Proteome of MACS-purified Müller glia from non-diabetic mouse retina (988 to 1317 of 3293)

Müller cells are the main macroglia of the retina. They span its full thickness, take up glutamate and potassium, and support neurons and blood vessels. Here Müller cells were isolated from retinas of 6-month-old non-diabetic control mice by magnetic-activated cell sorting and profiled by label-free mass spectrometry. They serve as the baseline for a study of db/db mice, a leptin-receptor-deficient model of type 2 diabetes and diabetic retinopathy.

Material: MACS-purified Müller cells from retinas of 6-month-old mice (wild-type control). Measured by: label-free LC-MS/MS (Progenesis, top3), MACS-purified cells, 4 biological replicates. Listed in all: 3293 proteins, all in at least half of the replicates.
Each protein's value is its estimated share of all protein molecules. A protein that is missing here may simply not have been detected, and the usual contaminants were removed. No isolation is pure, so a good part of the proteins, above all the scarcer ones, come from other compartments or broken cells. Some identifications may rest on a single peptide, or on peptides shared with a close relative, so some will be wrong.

  TRNT1	80 ppm
  RBBP9	80 ppm
  DDX6	80 ppm
  MAOB	80 ppm
  NT5DC2	80 ppm
  SND1	80 ppm
  ACOT13	80 ppm
  RPL5	80 ppm
  AP3B2	80 ppm
  PPOX	79 ppm
  COPS3	79 ppm
  CRYZ	79 ppm
  ABHD6	79 ppm
  GM8394	79 ppm
  FLNA	79 ppm
  MATR3	79 ppm
  USP14	79 ppm
  SMIM20	79 ppm
  CLPTM1 Clptm1	79 ppm
  HBA-A2	78 ppm
  GNPDA2 Gnpda2	78 ppm
  AK3	78 ppm
  ACOT1	78 ppm
  AGK	78 ppm
  GABRG2 Gabrg2	78 ppm
  GUCY2E	78 ppm
  ACTB	78 ppm
  EPRS	77 ppm
  GCLC	77 ppm
  COPB2	76 ppm
  GNAT2	76 ppm
  PCBP1	76 ppm
  MECR	76 ppm
  USP9X	76 ppm
  API5	76 ppm
  ARPC3	76 ppm
  SH3BP1	75 ppm
  SLC44A2	75 ppm
  MTHFD1L Mthfd1l	75 ppm
  DNAJB11 Dnajb11	75 ppm
  ABHD16A	74 ppm
  CPT2	74 ppm
  PDE8B	74 ppm
  AXDND1 Axdnd1	74 ppm
  GUK1	74 ppm
  TUBB3	74 ppm
  RPL22	74 ppm
  PPP1R7	74 ppm
  ARL6IP1	74 ppm
  HMGN5	74 ppm
  LMAN2	73 ppm
  SRC	73 ppm
  PSPH	73 ppm
  CBR3	73 ppm
  GNAI1	73 ppm
  SLC25A1	73 ppm
  COPA	73 ppm
  PTGES3 Ptges3	73 ppm
  SLC8A1	72 ppm
  BCAS3	72 ppm
  KDM6B	72 ppm
  COMTD1 Comtd1	72 ppm
  SCARB2 Scarb2	72 ppm
  VKORC1 Vkorc1	72 ppm
  TIPRL Tiprl	71 ppm
  RGS9	71 ppm
  CASK	71 ppm
  ADPRH Adprh	71 ppm
  COA3	71 ppm
  WDR7	71 ppm
  TFRC	71 ppm
  CEP250	71 ppm
  DPM1	71 ppm
  NUP214	71 ppm
  MTFP1	70 ppm
  PSMD1	70 ppm
  NDUFA2 Ndufa2	70 ppm
  EMC1	70 ppm
  RBM44	70 ppm
  LAMP1	70 ppm
  PRKAR2B Prkar2b	70 ppm
  HNRNPC Hnrnpc	70 ppm
  KBTBD11 Kbtbd11	69 ppm
  LMNB1	69 ppm
  URI1	69 ppm
  AP1G1	69 ppm
  PTGR1	69 ppm
  COPS7A	69 ppm
  CAMK2D	69 ppm
  PGM2L1	68 ppm
  NUDT2	68 ppm
  GGT7	68 ppm
  TMEM30A	68 ppm
  LMAN2L	68 ppm
  LRRC8A	68 ppm
  AKR1B10	68 ppm
  TUBB2B	68 ppm
  RPS6	67 ppm
  VTA1	67 ppm
  DNPEP Dnpep	67 ppm
  YARS	66 ppm
  RPS16	66 ppm
  ARL8B	66 ppm
  NDUFA5 Ndufa5	66 ppm
  GRHPR Grhpr	66 ppm
  PSMD5	66 ppm
  COPB1	66 ppm
  AK2	66 ppm
  HSD17B4	66 ppm
  IDE	65 ppm
  INPP5A	65 ppm
  SNRPD1 Snrpd1	65 ppm
  RPL6	65 ppm
  MAT2A	65 ppm
  SYPL	64 ppm
  KCNK1	64 ppm
  PITPNC1 Pitpnc1	64 ppm
  ASRGL1 Asrgl1	64 ppm
  THNSL2 Thnsl2	64 ppm
  USP7	64 ppm
  MRAS	64 ppm
  FARP1	64 ppm
  UBE2M	63 ppm
  GNAI3	63 ppm
  RPS9	63 ppm
  PRMT5	63 ppm
  DCTN4	63 ppm
  NDUFA12 Ndufa12	63 ppm
  KPNA4	63 ppm
  C2CD2L	63 ppm
  SLC25A20	63 ppm
  ACTN1	63 ppm
  SELT	62 ppm
  SUB1	62 ppm
  MYH10	62 ppm
  RDH10	62 ppm
  TPCN1	62 ppm
  OPCML Opcml	62 ppm
  SEC23A	62 ppm
  LYPLA1 Lypla1	62 ppm
  PARVA Parva	62 ppm
  TST	62 ppm
  AKR1E1	62 ppm
  PADI2	61 ppm
  CORO2B	61 ppm
  ITGB1	61 ppm
  TCEB1	61 ppm
  HSD17B11	61 ppm
  CMTM4	61 ppm
  KDSR	61 ppm
  PITPNB Pitpnb	61 ppm
  TMEM43	61 ppm
  FERMT2 Fermt2	61 ppm
  PPP1CB	61 ppm
  MSRA	60 ppm
  PRPF40A	60 ppm
  NANS	60 ppm
  SCFD1	60 ppm
  FAM57B	60 ppm
  CKAP5	60 ppm
  SSR4	60 ppm
  EIF2A	59 ppm
  RPL10	59 ppm
  SGPL1	59 ppm
  IPO7	59 ppm
  COPS6	58 ppm
  RPS13	58 ppm
  TMEM126A Transmembrane protein 126A from Astyanax mexicanus	58 ppm
  GSR	57 ppm
  FAM71B	57 ppm
  PPP2R2A	57 ppm
  PSMB4	57 ppm
  MTTP	57 ppm
  GM8674	57 ppm
  EHD3	57 ppm
  DDAH2	57 ppm
  NDUFAB1 Ndufab1	57 ppm
  TMEM120A Transmembrane protein 120A from Canis lupus	56 ppm
  MFF	56 ppm
  CHN2	56 ppm
  COPS4	56 ppm
  RPL31	56 ppm
  MTAP	56 ppm
  ERP29	56 ppm
  DNM2	56 ppm
  SEC11A	56 ppm
  SACM1L	56 ppm
  FKBP8	56 ppm
  MARCH5 March5	56 ppm
  NQO2	56 ppm
  PDCD10	56 ppm
  STX12	55 ppm
  SEC62	55 ppm
  ELMO2	55 ppm
  ATP5E	55 ppm
  HNRNPL Hnrnpl	55 ppm
  Fam129b NIBL1 protein from Pedionomus torquatus	55 ppm
  GM10036	55 ppm
  DHRS4	54 ppm
  RPS6KA3	54 ppm
  CCDC47	54 ppm
  CLPP	54 ppm
  SYN2	54 ppm
  PSMC4	54 ppm
  GALM	54 ppm
  SMG5	54 ppm
  RPL3	54 ppm
  RPS18	53 ppm
  RNF17	53 ppm
  TOMM70A	53 ppm
  CNRIP1 Cnrip1	53 ppm
  9030617O03RIK	53 ppm
  PSMD8	53 ppm
  LNPEP Lnpep	53 ppm
  UQCC1	53 ppm
  PSMA6	53 ppm
  AASS	53 ppm
  AP3M2	53 ppm
  PREB	53 ppm
  ELMOD2 Elmod2	53 ppm
  RABGGTA Rabggta	53 ppm
  EHD1	53 ppm
  EBP	52 ppm
  GPM6B	52 ppm
  FAM98B	52 ppm
  CUL1	52 ppm
  TSPAN7 Tspan7	52 ppm
  GPD2	52 ppm
  RSAD1	52 ppm
  RHPN2	52 ppm
  MYDGF Mydgf	52 ppm
  RPL8	52 ppm
  APEH	52 ppm
  AGL	52 ppm
  ABHD14B	51 ppm
  SEPT4	51 ppm
  LIN7A	51 ppm
  ADPGK Adpgk	51 ppm
  PREPL Prepl	51 ppm
  ETFB	51 ppm
  GSTZ1	51 ppm
  ACAT2	51 ppm
  SERPINB6A Serpinb6a	51 ppm
  NDUFB6 Ndufb6	51 ppm
  SRFBP1 Srfbp1	51 ppm
  RTCB	51 ppm
  DNAJA1 Dnaja1	51 ppm
  GCLM	51 ppm
  VWA5A	51 ppm
  ECH1	51 ppm
  MACROD1 Macrod1	50 ppm
  ACSF2	50 ppm
  ACTBL2 Actbl2	50 ppm
  WFS1	50 ppm
  ADGRL2 Adgrl2	50 ppm
  TPMT	50 ppm
  ROMO1	50 ppm
  PPM1E	50 ppm
  HNRNPUL2 Hnrnpul2	50 ppm
  YKT6	50 ppm
  C1QBP	50 ppm
  PARN	50 ppm
  ZADH2	49 ppm
  GARS	49 ppm
  DAD1	49 ppm
  MTX1	49 ppm
  RHOB	49 ppm
  DDX19B	49 ppm
  EIF3L	49 ppm
  BPHL	49 ppm
  ABCC1	48 ppm
  PTK6	48 ppm
  MAP2K6	48 ppm
  SLC25A10	47 ppm
  SUPV3L1	47 ppm
  FBXL7	47 ppm
  RALB	47 ppm
  EMB	47 ppm
  GSK3A	47 ppm
  ECHDC1 Echdc1	47 ppm
  DYNLL1 Dynll1	47 ppm
  GNG13	47 ppm
  THEM6	46 ppm
  RARS	46 ppm
  TXNRD1 Txnrd1	46 ppm
  AHSA1	46 ppm
  PTPRD Ptprd	46 ppm
  FER1L6	46 ppm
  LPCAT1 Lpcat1	46 ppm
  PSME2B	46 ppm
  CUL5	46 ppm
  PSMB1	46 ppm
  HSPH1	46 ppm
  SMPD2	46 ppm
  MAPRE1 Mapre1	46 ppm
  STARD10 Stard10	46 ppm
  AKR7A5	45 ppm
  GSN	45 ppm
  EIF3D	45 ppm
  M6PR	45 ppm
  TMED4	45 ppm
  STAT1	45 ppm
  Tmem109 TM109 protein from Aleadryas rufinucha	45 ppm
  TM9SF2	45 ppm
  NUCKS1 Nucks1	45 ppm
  RPS17	45 ppm
  TM9SF3	44 ppm
  UBA3	44 ppm
  SHMT2	44 ppm
  RUVBL1 Ruvbl1	44 ppm
  FAF2	44 ppm
  LPPR4	44 ppm
  LAP3	44 ppm
  ACADS Acads	44 ppm
  CDC37	44 ppm
  GNPDA1 Gnpda1	44 ppm
  ASAH1	44 ppm
  CPLX4	44 ppm
  NT5E	44 ppm
  TBCB	44 ppm
  CCDC169 Coiled-coil domain containing 169 from Macaca nemestrina	43 ppm
  IMPDH1 Impdh1	43 ppm
  SNRPD3 Snrpd3	43 ppm
  NAPG	43 ppm
  ATAD3A	43 ppm
  EIF3C	43 ppm
  SRSF1	43 ppm
  LANCL1 Lancl1	43 ppm
  TNFAIP8 Tnfaip8	43 ppm
  SCN7A	43 ppm